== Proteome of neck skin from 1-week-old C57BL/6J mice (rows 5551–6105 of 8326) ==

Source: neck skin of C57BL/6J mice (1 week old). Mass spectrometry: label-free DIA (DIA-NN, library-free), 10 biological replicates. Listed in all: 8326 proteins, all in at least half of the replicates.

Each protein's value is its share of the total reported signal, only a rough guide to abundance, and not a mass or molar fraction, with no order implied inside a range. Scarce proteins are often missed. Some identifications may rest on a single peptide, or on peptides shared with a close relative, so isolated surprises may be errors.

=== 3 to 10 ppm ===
AADACL2 family member 2 (Aadacl2fm2); Protein AATF (Aatf); Broad substrate specificity ATP-binding cassette transporter ABCG2 (Abcg2); Activator of basal transcription 1 (Abt1); A disintegrin and metalloproteinase with thrombospondin motifs 2 (Adamts2); Adhesion G protein-coupled receptor E1 (Adgre1); Adhesion G protein-coupled receptor E5 (Adgre5); Aftiphilin (Aftph); Protein argonaute-1 (Ago1); Axin interactor, dorsalization-associated protein (Aida); A-kinase anchor protein 1, mitochondrial (Akap1); A-kinase anchor protein 9 (Akap9); Aldo-keto reductase family 1 member C18 (Akr1c18); Alpha-1,2-mannosyltransferase ALG9 (Alg9).
Arachidonate 12-lipoxygenase, 12R-type (Alox12b); Polyunsaturated fatty acid lipoxygenase ALOX8 (Alox8); Alkaline phosphatase, tissue-nonspecific isozyme (Alpl); Amphiphysin (Amph); Ankyrin repeat and LEM domain-containing protein 2 (Ankle2); Ankyrin repeat and MYND domain-containing protein 2 (Ankmy2); Ankyrin repeat domain-containing protein 46 (Ankrd46); Adenine nucleotide translocase lysine N-methyltransferase (Antkmt); Amyloid-beta A4 precursor protein-binding family A member 3 (Apba3); Aprataxin (Aptx); Brefeldin A-inhibited guanine nucleotide-exchange protein 3 (Arfgef3); Arfaptin-2 (Arfip2); Rho GTPase-activating protein 25 (Arhgap25); Rho GTPase-activating protein 32 (Arhgap32).
Rho GTPase-activating protein 5 (Arhgap5); Rho guanine nucleotide exchange factor 10 (Arhgef10); Rho guanine nucleotide exchange factor (GEF) 11 (Arhgef11); Rho guanine nucleotide exchange factor 18 (Arhgef18); Rho guanine nucleotide exchange factor 5 (Arhgef5); AT-rich interactive domain-containing protein 3A (Arid3a); ADP-ribosylation factor-like protein 5A (Arl5a); Arf-GAP with SH3 domain, ANK repeat and PH domain-containing protein 1 (Asap1); Autophagy-related protein 16-1 (Atg16l1); Renin receptor (Atp6ap2); V-type proton ATPase subunit B, kidney isoform (Atp6v1b1); Phospholipid-transporting ATPase IA (Atp8a1); Cell death regulator Aven (Aven); Advillin (Avil).
Tyrosine-protein kinase receptor UFO (Axl); Breast cancer anti-estrogen resistance protein 1 (Bcar1); B-cell CLL/lymphoma 7 protein family member A (Bcl7a); Mitochondrial chaperone BCS1 (Bcs1l); Beclin-1 (Becn1); BET1-like protein (Bet1l); Biogenesis of lysosome-related organelles complex 1 subunit 3 (Bloc1s3); Biogenesis of lysosome-related organelles complex 1 subunit 4 (Bloc1s4); Basic helix-loop-helix ARNT-like protein 2 (Bmal2); Biorientation of chromosomes in cell division protein 1-like 1 (Bod1l); BLOC-1-related complex subunit 5 (Borcs5); BLOC-1-related complex subunit 7 (Borcs7); Bromodomain PHD finger transcription factor (Bptf); Integrator complex assembly factor BRAT1 (Brat1).
Bromodomain-containing protein 2 (Brd2); Complement C1s-1 subcomponent (C1s1); Voltage-dependent P/Q-type calcium channel subunit alpha-1A (Cacna1a); Splicing factor Cactin (Cactin); Cell adhesion molecule 4 (Cadm4); E3 ubiquitin-protein ligase Hakai (Cbll1); Coiled-coil domain-containing 144B (Ccdc144b); Mitochondrial potassium channel (Ccdc51); Coiled-coil domain-containing protein 80 (Ccdc80); Coiled-coil domain-containing protein 86 (Ccdc86); Girdin (Ccdc88a); Coiled-coil domain-containing protein 97 (Ccdc97); Complement decay-accelerating factor, GPI-anchored (Cd55); H-2 class II histocompatibility antigen gamma chain (Cd74).
Cdc42 effector protein 5 (Cdc42ep5); Borealin (Cdca8); Cadherin-24 (Cdh24); Cyclin-dependent kinase 13 (Cdk13); Cyclin-dependent kinase 19 (Cdk19); Phosphatidate cytidylyltransferase 1 (Cds1); Cadherin EGF LAG seven-pass G-type receptor 2 (Celsr2); Cell surface hyaluronidase (Cemip2); Carboxylic ester hydrolase (Ces2f); Carboxylesterase 4A (Ces4a); Centrin-2 (Cetn2); Centrin-3 (Cetn3); Cingulin-like protein 1 (Cgnl1); Cell growth regulator with EF hand domain protein 1 (Cgref1).
Chromatin assembly factor 1 subunit B (Chaf1b); DNA helicase (Chd3); Chromodomain-helicase-DNA-binding protein 8 (Chd8); Charged multivesicular body protein 7 (Chmp7); Carbohydrate sulfotransferase 14 (Chst14); Carbohydrate sulfotransferase 3 (Chst3); Cytosolic iron-sulfur assembly component 3 (Ciao3); Protein capicua homolog (Cic); Protein CIP2A (Cip2a); Cyclin-dependent kinases regulatory subunit 2 (Cks2); C-type lectin domain family 11 member A (Clec11a); Protein CLN8 (Cln8); Cytidine monophosphate-N-acetylneuraminic acid hydroxylase (Cmah); Protein CMSS1 (Cmss1).
CKLF-like MARVEL transmembrane domain-containing protein 3 (Cmtm3); CCR4-NOT transcription complex subunit 11 (Cnot11); Contactin-1 (Cntn1); Collagen alpha-1(XXVIII) chain (Col28a1); Coronin-2B (Coro2b); Cytoplasmic polyadenylation element-binding protein 2 (Cpeb2); Cytoplasmic polyadenylation element-binding protein 4 (Cpeb4); Copine-2 (Cpne2); Casein kinase I isoform gamma-1 (Csnk1g1); CST complex subunit CTC1 (Ctc1); CTD nuclear envelope phosphatase 1 (Ctdnep1); CTD small phosphatase-like protein 2 (Ctdspl2); CUE domain-containing protein 1 (Cuedc1); Cytochrome b5 reductase 4 (Cyb5r4).
Cytochrome P450 3A25 (Cyp3a25); Cysteine-rich and transmembrane domain-containing protein 1 (Cystm1); Cytohesin-3 (Cyth3); Diacylglycerol lipase-beta (Daglb); Aspartate--tRNA ligase, mitochondrial (Dars2); DDB1- and CUL4-associated factor 13 (Dcaf13); Deoxycytidine kinase (Dck); mRNA-decapping enzyme 1A (Dcp1a); Probable ATP-dependent RNA helicase DDX20 (Ddx20); Probable ATP-dependent RNA helicase DDX49 (Ddx49); Diacylglycerol kinase epsilon (Dgke); Putative ATP-dependent RNA helicase DHX57 (Dhx57); Endoribonuclease Dicer (Dicer1); Protein delta homolog 1 (Dlk1).
DnaJ homolog subfamily C member 16 (Dnajc16); DnaJ homolog subfamily C member 5 (Dnajc5); Docking protein 1 (Dok1); Dolichyldiphosphatase 1 (Dolpp1); 2-(3-amino-3-carboxypropyl)histidine synthase subunit 2 (Dph2); Dipeptidyl peptidase 8 (Dpp8); D-aminoacyl-tRNA deacylase 2 (Dtd2); Endothelin-1 receptor (Ednra); EF-hand domain-containing protein D1 (Efhd1); Ephrin-B2 (Efnb2); Protein EFR3 homolog A (Efr3a); Embryonal Fyn-associated substrate (Efs); Histone-lysine N-methyltransferase EHMT1 (Ehmt1); Probable RNA-binding protein EIF1AD (Eif1ad).
Interferon-induced, double-stranded RNA-activated protein kinase (Eif2ak2); Eukaryotic translation initiation factor 4E-binding protein 2 (Eif4ebp2); ELAV-like protein 4 (Elavl4); Engulfment and cell motility protein 3 (Elmo3); Elongin-A (Eloa); Elongator complex protein 6 (Elp6); Ectonucleoside triphosphate diphosphohydrolase 5 (Entpd5); Ephrin type-A receptor 4 (Epha4); Epsin-3 (Epn3); Epidermal growth factor receptor kinase substrate 8 (Eps8); Epidermal growth factor receptor kinase substrate 8-like protein 3 (Eps8l3); Ergosterol biosynthetic protein 28 homolog (Erg28); 3'-5' exoribonuclease 1 (Eri1); Endothelial cell-selective adhesion molecule (Esam).
ESF1 homolog (Esf1); Electron transfer flavoprotein regulatory factor 1 (Etfrf1); Ena/VASP-like protein (Evl); Exosome complex component RRP40 (Exosc3); Protein phosphatase EYA3 (Eya3); Coagulation factor XII (F12); Coagulation factor XIII B chain (F13b); Fas apoptotic inhibitory molecule 1 (Faim); Constitutive coactivator of PPAR-gamma-like protein 2 (Fam120c); Protein FAM171A2 (Fam171a2); Protein FAM234B (Fam234b); FERM, ARHGEF and pleckstrin domain-containing protein 2 (Farp2); F-box/LRR-repeat protein 20 (Fbxl20); F-box only protein 3 (Fbxo3).
F-box only protein 43 (Fbxo43); Fibroleukin (Fgl2); Bis(5'-adenosyl)-triphosphatase (Fhit); Filamin A-interacting protein 1-like (Filip1l); Formin-like protein 2 (Fmnl2); Forkhead box protein P1 (Foxp1); FRAS1-related extracellular matrix protein 2 (Frem2); GA-binding protein subunit beta-1 (Gabpb1); Guanylate-binding protein 2 (Gbp2); Guanylate-binding protein 7 (Gbp7); Gem (Nuclear organelle) associated protein 4 (Gemin4); Guided entry of tail-anchored proteins factor 1 (Get1); FAD-linked sulfhydryl oxidase ALR (Gfer); N-acetyllactosaminide alpha-1,3-galactosyltransferase-like 1 (Ggta1l1).
D-glucuronyl C5-epimerase (Glce); Bifunctional UDP-N-acetylglucosamine 2-epimerase/N-acetylmannosamine kinase (Gne); Nucleolar GTP-binding protein 2 (Gnl2); Guanine nucleotide-binding protein-like 3-like protein (Gnl3l); Protein GOLM2 (Golm2); G patch domain-containing protein 11 (Gpatch11); G patch domain-containing protein 8 (Gpatch8); G-protein-signaling modulator 1 (Gpsm1); GRB2-related adaptor protein 2 (Grap2); General transcription factor IIH subunit 4 (Gtf2h4); Guanylate cyclase soluble subunit alpha-1 (Gucy1a1); Histone deacetylase 3 (Hdac3); Histone deacetylase 7 (Hdac7); Haloacid dehalogenase-like hydrolase domain-containing 5 (Hdhd5).
Methyltransferase HEMK2 (Hemk2); HECT and RLD domain-containing E3 ubiquitin protein ligase family member 1 (Herc1); High mobility group protein 20A (Hmg20a); Protein Hook homolog 1 (Hook1); Heparan sulfate 2-O-sulfotransferase 1 (Hs2st1); Iron-sulfur cluster assembly factor IBA57, mitochondrial (Iba57); Alpha-L-iduronidase (Idua); Interferon-activable protein 211 (Ifi211); GTP-binding protein (Ifi47); Interferon-related developmental regulator 2 (Ifrd2); Intraflagellar transport protein 22 homolog (Ift22); Insulin-like growth factor 2 (Igf2); Immunoglobulin kappa variable 14-111 (Igkv14-111); Immunoglobulin superfamily member 8 (Igsf8).
Pro-interleukin-16 (Il16); Cytokine receptor common subunit gamma (Il2rg); U3 small nucleolar ribonucleoprotein protein IMP4 (Imp4); Chromatin-remodeling ATPase INO80 (Ino80); Type II inositol 1,4,5-trisphosphate 5-phosphatase (Inpp5b); Phosphatidylinositol 3,4,5-trisphosphate 5-phosphatase 1 (Inpp5d); Integrator complex subunit 12 (Ints12); Integrator complex subunit 2 (Ints2); Interleukin-1 receptor-associated kinase 4 (Irak4); T-cell immunomodulatory protein (Itfg1); Integrin alpha-8 (Itga8); Integrin alpha-9 (Itga9); Transcription factor JunD (Jund); BTB/POZ domain-containing adapter for CUL3-mediated RhoA degradation protein 3 (Kctd10).
Lysine-specific demethylase 5C (Kdm5c); Lysine-specific demethylase 6A (Kdm6a); Kinesin-like protein KIF15 (Kif15); Kinesin-like protein KIF3B (Kif3b); Kinesin-associated protein 3 (Kifap3); KIF-binding protein (Kifbp); Krueppel-like factor 5 (Klf5); Kelch domain-containing protein 4 (Klhdc4); Kelch-like protein 31 (Klhl31); Kinetochore-associated protein 1 (Kntc1); KRR1 small subunit processome component homolog (Krr1); Keratin, type I cytoskeletal 39 (Krt39); Keratin-associated protein 24-1 (Krtap24-1); L-2-hydroxyglutarate dehydrogenase, mitochondrial (L2hgdh).
LIM domain-binding protein 1 (Ldb1); Leptin receptor gene-related protein (Leprot); Phosphatidate phosphatase LPIN1 (Lpin1); Phosphatidate phosphatase LPIN3 (Lpin3); Leucine-rich repeat-containing protein 17 (Lrrc17); Volume-regulated anion channel subunit LRRC8A (Lrrc8a); Leucine-rich repeat flightless-interacting protein 2 (Lrrfip2); LRRN4 C-terminal-like protein (Lrrn4cl); Lipolysis-stimulated lipoprotein receptor (Lsr); Latent-transforming growth factor beta-binding protein 3 (Ltbp3); Membrane-associated guanylate kinase, WW and PDZ domain-containing protein 1 (Magi1); Serine/threonine-protein kinase MAK (Mak); Microtubule-associated protein 1A (Map1a); Mitogen-activated protein kinase kinase kinase 6 (Map3k6).
MAP kinase-activated protein kinase 3 (Mapkapk3); Mediator of RNA polymerase II transcription subunit 1 (Med1); Mediator of RNA polymerase II transcription subunit 10 (Med10); Mediator of RNA polymerase II transcription subunit 23 (Med23); Mediator of RNA polymerase II transcription subunit 9 (Med9); Menin (Men1); tRNA (guanine-N(7)-)-methyltransferase (Mettl1); Molybdate-anion transporter (Mfsd5); Alpha-1,3-mannosyl-glycoprotein 2-beta-N-acetylglucosaminyltransferase (Mgat1); MICAL-like protein 1 (Micall1); Calcium uptake protein 1, mitochondrial (Micu1); Calcium uptake protein 2, mitochondrial (Micu2); Mitoguardin 2 (Miga2); Methylmalonic aciduria type A homolog, mitochondrial (Mmaa).
Matrix metalloproteinase-9 (Mmp9); ATPase MORC2A (Morc2a); Motile sperm domain-containing protein 1 (Mospd1); Melanoregulin (Mreg); MRG/MORF4L-binding protein (Mrgbp); Large ribosomal subunit protein bL27m (Mrpl27); Large ribosomal subunit protein bL32m (Mrpl32); Large ribosomal subunit protein bL35m (Mrpl35); Small ribosomal subunit protein uS11m (Mrps11); Small ribosomal subunit protein uS14m (Mrps14); Small ribosomal subunit protein bS21m (Mrps21); Small ribosomal subunit protein mS33 (Mrps33); Mitochondrial fission process protein 1 (Mtfp1); Translation initiation factor IF-2, mitochondrial (Mtif2).
Phosphatidylinositol-3-phosphate phosphatase MTMR1 (Mtmr1); Myotubularin-related protein 10 (Mtmr10); Phosphatidylinositol-3,5-bisphosphate 3-phosphatase MTMR14 (Mtmr14); Poly(A) RNA polymerase, mitochondrial (Mtpap); Methionine synthase (Mtr); Protein MTSS 1 (Mtss1); Matrix remodeling-associated protein 8 (Mxra8); E3 ubiquitin-protein ligase MYCBP2 (Mycbp2); Unconventional myosin-VIIa (Myo7a); Myopalladin (Mypn); NAD kinase 2, mitochondrial (Nadk2); Arylamine N-acetyltransferase 2 (Nat2); Protein NATD1 (Natd1); Nibrin (Nbn).
Condensin-2 complex subunit D3 (Ncapd3); NCK-interacting protein with SH3 domain (Nckipsd); Nuclear receptor corepressor 1 (Ncor1); Neuronal calcium sensor 1 (Ncs1); Nucleoporin NDC1 (Ndc1); Nuclear distribution protein nudE-like 1 (Ndel1); NADH dehydrogenase [ubiquinone] 1 alpha subcomplex assembly factor 3 (Ndufaf3); Sialidase-2 (Neu2); Neurofibromin (Nf1); NF-kappa-B inhibitor beta (Nfkbib); NHS-like protein 2 (Nhsl2); NHS-like protein 3 (Nhsl3); NACHT, LRR and PYD domains-containing protein 4C (Nlrp4c); N-myc-interactor (Nmi).
Nucleolar protein 10 (Nol10); Nucleolar protein 6 (Nol6); U3 small nucleolar RNA-associated protein NOL7 (Nol7); Nucleolar protein 14 (Nop14); Neurogenic locus notch homolog protein 1 (Notch1); Atrial natriuretic peptide receptor 3 (Npr3); Nuclear receptor-binding factor 2 (Nrbf2); Neuropilin-1 (Nrp1); Protein FAN (Nsmaf); 5'-nucleotidase domain-containing protein 1 (Nt5dc1); Cancer-related nucleoside-triphosphatase homolog (Ntpcr); OCIA domain-containing protein 2 (Ociad2); Prolyl 3-hydroxylase OGFOD1 (Ogfod1); Optineurin (Optn).
Deubiquitinase OTUD6B (Otud6b); OTU domain-containing protein 7B (Otud7b); 3-oxoacyl-[acyl-carrier-protein] synthase, mitochondrial (Oxsm); T-cell receptor beta chain V region 3H.25 (P01734); Ig kappa chain V-VI region NQ2-6.1 (P04945); Protein PALS1 (Pals1); PAN2-PAN3 deadenylation complex catalytic subunit Pan2 (Pan2); Protein mono-ADP-ribosyltransferase PARP12 (Parp12); Protein mono-ADP-ribosyltransferase PARP9 (Parp9); Beta-parvin (Parvb); InaD-like protein (Patj); Pre-B-cell leukemia transcription factor 1 (Pbx1); Pericentrin (Pcnt); cGMP-dependent 3',5'-cyclic phosphodiesterase (Pde2a).
Chronophin (Pdxp); Peroxisomal membrane protein 11B (Pex11b); Protein-glucosylgalactosylhydroxylysine glucosidase (Pgghg); PHD finger protein 10 (Phf10); PHD finger protein 14 (Phf14); Pleckstrin homology-like domain, family B, member 3 (Phldb3); Phytanoyl-CoA dioxygenase, peroxisomal (Phyh); Peptidase inhibitor 16 (Pi16); Phosphatidylinositol 4-kinase beta (Pi4kb); Phosphatidylinositol 4-phosphate 3-kinase C2 domain-containing subunit alpha (Pik3c2a); Phosphatidylinositol 4,5-bisphosphate 3-kinase catalytic subunit alpha isoform (Pik3ca); Phosphatidylinositol 4,5-bisphosphate 3-kinase catalytic subunit beta isoform (Pik3cb); Cytoplasmic phosphatidylinositol transfer protein 1 (Pitpnc1); Fibrocystin (Pkhd1).
Fibrocystin-L (Pkhd1l1); Plakophilin-2 (Pkp2); Plakophilin-4 (Pkp4); Platelet-activating factor acetylhydrolase (Pla2g7); 1-phosphatidylinositol 4,5-bisphosphate phosphodiesterase eta-2 (Plch2); Pleckstrin homology domain-containing family A member 6 (Plekha6); Phospholipid phosphatase 2 (Plpp2); Plexin-B1 (Plxnb1); Podocalyxin (Podxl); DNA polymerase delta subunit 3 (Pold3); DNA-directed RNA polymerase I subunit RPA34 (Polr1g); DNA-directed RNA polymerase III subunit RPC4 (Polr3d); Proteasome maturation protein (Pomp); Ribonuclease P protein subunit p29 (Pop4).
Liprin-alpha-3 (Ppfia3); Liprin-beta-2 (Ppfibp2); Peptidyl-prolyl cis-trans isomerase-like 4 (Ppil4); Protein phosphatase 1 regulatory subunit 12B (Ppp1r12b); Protein phosphatase 1 regulatory subunit 14B (Ppp1r14b); DNA-directed primase/polymerase protein (Primpol); Protein kinase C eta type (Prkch); Proline dehydrogenase 1, mitochondrial (Prodh); Proline and serine-rich protein 1 (Proser1); Pre-mRNA-splicing factor 18 (Prpf18); Ribose-phosphate diphosphokinase (Prps1l1); Protein PRRC2B (Prrc2b); Proteasome subunit beta type-9 (Psmb9); Proline-serine-threonine phosphatase-interacting protein 2 (Pstpip2).
Pentatricopeptide repeat-containing protein 2, mitochondrial (Ptcd2); Protein tyrosine phosphatase type IVA 2 (Ptp4a2); Tyrosine-protein phosphatase non-receptor type 3 (Ptpn3); Receptor-type tyrosine-protein phosphatase epsilon (Ptpre); Pyrroline-5-carboxylate reductase 1, mitochondrial (Pycr1); Pygopus 2 (Pygo2); Uncharacterized protein KIAA0930 homolog (Q3UE31); Uncharacterized protein CXorf38 homolog (Q8C5K5); Queuine tRNA-ribosyltransferase catalytic subunit 1 (Qtrt1); Ras-related protein Rab-30 (Rab30); Rab-3A-interacting protein (Rab3ip); Rab-like protein 3 (Rabl3); Cell cycle checkpoint control protein RAD9A (Rad9a); Ran-binding protein 9 (Ranbp9).
Ras and EF-hand domain-containing protein homolog (Rasef); E3 ubiquitin-protein ligase RBBP6 (Rbbp6); RNA-binding protein 47 (Rbm47); Rabenosyn-5 (Rbsn); CapZ-interacting protein (Rcsd1); Retinol dehydrogenase 13 (Rdh13); ATP-dependent DNA helicase Q1 (Recql); Arginine-glutamic acid dipeptide repeats protein (Rere); Reticulophagy regulator 1 (Retreg1); Reticulophagy regulator 2 (Retreg2); RNA exonuclease 4 (Rexo4); MHC class II regulatory factor RFX1 (Rfx1); Ribosomal oxygenase 1 (Riox1); E3 ubiquitin-protein ligase RNF13 (Rnf13).
E3 ubiquitin-protein ligase RNF14 (Rnf14); RING finger protein 214 (Rnf214); Roundabout homolog 1 (Robo1); Ribosome production factor 1 (Rpf1); Active regulator of SIRT1 (Rps19bp1); Ras-related GTP-binding protein D (Rragd); Ras-responsive element-binding protein 1 (Rreb1); Remodeling and spacing factor 1 (Rsf1); Arginine/serine-rich coiled-coil protein 2 (Rsrc2); Replication termination factor 2 (Rtf2); Protein Smaug homolog 2 (Samd4b); Histone deacetylase complex subunit SAP30 (Sap30); Serine--tRNA ligase, mitochondrial (Sars2); Short coiled-coil protein (Scoc).
Protein SDA1 homolog (Sdad1); Syntenin-1 (Sdcbp); 45 kDa calcium-binding protein (Sdf4); Protein adenylyltransferase SelO, mitochondrial (Selenoo); Selenoprotein S (Selenos); Semaphorin-4B (Sema4b); Sentrin-specific protease 3 (Senp3); Septin-6 (Septin6); Serine incorporator 1 (Serinc1); Serpin B11 (Serpinb11); Serine (Or cysteine) peptidase inhibitor, clade B, member 3C (Serpinb3c); Glia-derived nexin (Serpine2); Vesicle transport protein SFT2C (Sft2d3); Epsilon-sarcoglycan (Sgce).
Heparan N-sulfatase (Sgsh); SH2B adapter protein 1 (Sh2b1); SH3 domain-binding glutamic acid-rich protein (Sh3bgr); SH3 domain-binding protein 4 (Sh3bp4); SH3 domain-containing YSC84-like protein 1 (Sh3yl1); SH3 and multiple ankyrin repeat domains protein 3 (Shank3); Signal-induced proliferation-associated 1-like protein 3 (Sipa1l3); Histone RNA hairpin-binding protein (Slbp); Solute carrier family 23 member 2 (Slc23a2); Solute carrier family 25 member 35 (Slc25a35); Solute carrier family 25 member 45 (Slc25a45); Sodium-dependent phosphate transport protein 2B (Slc34a2); Zinc transporter ZIP4 (Slc39a4); Sodium bicarbonate cotransporter 3 (Slc4a7).
Sodium-coupled monocarboxylate transporter 1 (Slc5a8); Solute carrier family 66 member 3 (Slc66a3); Probable RNA polymerase II nuclear localization protein SLC7A6OS (Slc7a6os); Solute carrier organic anion transporter family member 2A1 (Slco2a1); SWI/SNF-related matrix-associated actin-dependent regulator of chromatin subfamily A containing DEAD/H box 1 (Smarcad1); Nonsense-mediated mRNA decay factor SMG5 (Smg5); Acid sphingomyelinase-like phosphodiesterase 3b (Smpdl3b); Smoothelin-like protein 1 (Smtnl1); Smoothelin-like protein 2 (Smtnl2); Son of sevenless homolog 1 (Sos1); Transcription factor Sp3 (Sp3); Mitochondrial inner membrane m-AAA protease component paraplegin (Spg7); Spindlin-1 (Spin1); Protein spire homolog 1 (Spire1).
Protein spinster homolog 1 (Spns1); Sulfiredoxin-1 (Srxn1); Stromal interaction molecule 2 (Stim2); Serine/threonine-protein kinase 25 (Stk25); Serine/threonine-protein kinase 38-like (Stk38l); Stonin-2 (Ston2); SURP and G-patch domain-containing protein 1 (Sugp1); Surfeit locus protein 1 (Surf1); Nesprin-1 (Syne1); Synaptojanin-1 (Synj1); Synemin (Synm); SUZ RNA-binding domain-containing (Szrd1); Transcription initiation factor TFIID subunit 12 (Taf12); TATA-box-binding protein-associated factor 4 (Taf4).
Transcription initiation factor TFIID subunit 6 (Taf6); Serine/threonine-protein kinase TAO1 (Taok1); TBC1 domain family member 14 (Tbc1d14); TBC1 domain family member 2B (Tbc1d2b); Transcription elongation factor A protein-like 5 (Tceal5); Transcriptional enhancer factor TEF-5 (Tead3); Testis-expressed protein 2 (Tex2); Dimethyladenosine transferase 1, mitochondrial (Tfb1m); Transforming growth factor beta receptor type 3 (Tgfbr3); Trans-Golgi network integral membrane protein 1 (Tgoln1); Thrombospondin-2 (Thbs2); Mitochondrial import inner membrane translocase subunit Tim17-A (Timm17a); TLC domain-containing protein 4 (Tlcd4); Serine/threonine-protein kinase tousled-like 1 (Tlk1).
Transmembrane protein 115 (Tmem115); Transmembrane protein 135 (Tmem135); BOS complex subunit TMEM147 (Tmem147); Transmembrane protein 161A (Tmem161a); Transmembrane protein 168 (Tmem168); Transmembrane protein 230 (Tmem230); Transmembrane protein 245 (Tmem245); Novel acetylcholine receptor chaperone (Tmem35a); Transmembrane protein 45A (Tmem45a); Transmembrane protein 45B (Tmem45b); Transmembrane protein 50B (Tmem50b); Mechanosensitive cation channel TMEM63A (Tmem63a); Transmembrane protein 70, mitochondrial (Tmem70); Transmembrane protein 87B (Tmem87b).
Tropomodulin-1 (Tmod1); Tropomodulin-2 (Tmod2); TNFAIP3-interacting protein 1 (Tnip1); TOM1-like protein 1 (Tom1l1); Thiamine pyrophosphokinase 1 (Tpk1); TNF receptor-associated factor 2 (Traf2); Trafficking protein particle complex subunit 13 (Trappc13); Trafficking protein particle complex subunit 6A (Trappc6a); Tetraspanin-14 (Tspan14); Tetratricopeptide repeat protein 27 (Ttc27); Alpha-tocopherol transfer protein-like (Ttpal); Tubby-related protein 3 (Tulp3); Golgi apparatus membrane protein TVP23 homolog B (Tvp23b); Thioredoxin domain-containing protein 15 (Txndc15).
Thioredoxin reductase 3 (Txnrd3); Ubiquitin-associated domain-containing protein 1 (Ubac1); Ubiquitin-associated protein 1 (Ubap1); E3 ubiquitin-protein ligase UBR3 (Ubr3); Uridine-cytidine kinase 2 (Uck2); Protein unc-45 homolog B (Unc45b); Ubiquitin carboxyl-terminal hydrolase 48 (Usp48); U3 small nucleolar RNA-associated protein 14 homolog A (Utp14a); Guanine nucleotide exchange factor VAV3 (Vav3); Vacuolar protein sorting-associated protein 37A (Vps37a); Vam6/Vps39-like protein (Vps39); Syndetin (Vps50); Vacuolar protein sorting-associated protein 8 homolog (Vps8); V-set and immunoglobulin domain-containing protein 10-like (Vsig10l).
Vitronectin (Vtn); Whey acidic protein (Wap); WASH complex subunit 2 (Washc2); WD repeat-containing protein 44 (Wdr44); WD repeat-containing protein 55 (Wdr55); WD repeat-containing protein 74 (Wdr74); WAS/WASL-interacting protein family member 1 (Wipf1); Protein WWC2 (Wwc2); Exportin-6 (Xpo6); Protein YIF1A (Yif1a); 3'-5' RNA helicase YTHDC2 (Ythdc2); Zinc finger E-box-binding homeobox 2 (Zeb2); Zinc finger protein 37 (Zfp37); Zinc finger FYVE domain-containing protein 1 (Zfyve1).
Zinc finger FYVE domain-containing protein 16 (Zfyve16); Zinc finger matrin-type protein 2 (Zmat2); Zinc finger protein 330 (Znf330); Zinc finger protein 532 (Znf532); E3 ubiquitin-protein ligase ZNF598 (Znf598); Cytoplasmic 60S subunit biogenesis factor ZNF622 (Znf622); NFX1-type zinc finger-containing protein 1 (Znfx1); Zinc-regulated GTPase metalloprotein activator 1 (Zng1); Zinc finger ZZ-type and EF-hand domain-containing protein 1 (Zzef1).